## CC2D2A Coiled-coil and C2 domain-containing protein 2A, Homo sapiens

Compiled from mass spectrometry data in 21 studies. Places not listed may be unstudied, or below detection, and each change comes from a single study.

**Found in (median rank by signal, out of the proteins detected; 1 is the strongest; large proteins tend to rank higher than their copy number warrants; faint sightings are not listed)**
- lymphoma cell lines [#600 of 9100 (1 study)]
- MO3.13 cells [#750 of 1600 (1 study)]
- OV231 cells [#2300 of 7200 (1 study)]
- OV81.2 cells [#3000 of 7200 (1 study)]
- bronchial epithelial cells [#2400 of 3700 (1 study)]
- PEO1 cells [#3600 of 6300 (1 study)]
- proximal tubular epithelial cells [#4100 of 6400 (1 study)]
- OVCAR-3 cells [#4900 of 8700 (2 studies, 3100 to 6600)]
- kidney tubular epithelial cells [#6000 of 9200 (1 study)]
- 1321N1 cells [#7100 of 11000 (1 study)]
- Huh7 cells [#7300 of 11000 (1 study)]
- iPSC-derived cardiomyocytes [#7400 of 11000 (1 study)]
- HCT116 cells [#7500 of 11000 (1 study)]

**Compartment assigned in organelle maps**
- nucleus (UniProt gives cytoplasm and cytoskeleton) [HEK293 cells]

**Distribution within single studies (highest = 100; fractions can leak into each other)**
- BT-549 cells 100, HCC1954 cells 88, HCC1937 cells 79, HCC1569 cells 74, down to SK-BR-3 cells 44

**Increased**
- human IMR90 lung fibroblasts | 8 uM Bortezomib (4 h) vs untreated, proliferative cells | 1.6-fold (n=4)
- human MNT-1 melanoma cells | Benzyl-alpha-GalNAc vs untreated | 1.7-fold (n=4)
- human PaTu-8988T pancreatic cancer cells | 500 nM brequinar (24 h) vs DMSO | 1.3-fold (n=3)

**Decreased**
- embryoid bodies differentiated from human HS980 embryonic stem cells vs human HS980 embryonic stem cells | embryoid body differentiation vs undifferentiated stem cells | 1.7-fold (n=3)
- proliferative early-passage human IMR90 lung fibroblasts | DMAG-17 (3 days) vs untreated | 1.8-fold (n=3)
- human IMR90 lung fibroblasts | replicative senescence vs proliferative cells | quantified only in Proliferative (n=4)
- human induced pluripotent stem cells 201B7 vs human dermal fibroblasts HDF1388 in culture | iPSC 201B7 vs parental dermal fibroblasts | quantified only in Fibroblasts (n=3)
- airway cells laser-microdissected from human lung tissue sections | fibrotic honeycomb airways vs non-fibrotic control airways | 1.7-fold (n=6)
- human NCI-H1944 lung adenocarcinoma cells | IFN-γ (24 h) vs no IFN-γ, both with negative control siRNA | 1.4-fold (n=3)
- human NCI-H1944 lung adenocarcinoma cells | IFN-γ (48 h) vs no IFN-γ, both with negative control siRNA | 1.8-fold (n=3)
- human NCI-H1944 lung adenocarcinoma cells | IFN-γ (24 h) vs no IFN-γ, both with PTP4A1 siRNA | 1.5-fold (n=3)
- human NCI-H1944 lung adenocarcinoma cells | IFN-γ (48 h) vs no IFN-γ, both with PTP4A1 siRNA | 1.6-fold (n=3)
- human PSN1 pancreatic cancer cells | JNJ-64619178 plus indisulam (96 h) vs DMSO | 1.7-fold (n=8)

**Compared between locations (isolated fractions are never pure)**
- Homo sapiens A549 cells | late vs early endosomes, infected without amphotericin B | 1.7-fold lower (n=3)
- laser-microdissected epithelial cells from human fallopian tube lesions and high-grade serous carcinoma | FOXJ1-positive vs FOXJ1-negative epithelium | 2.3-fold higher (n=25)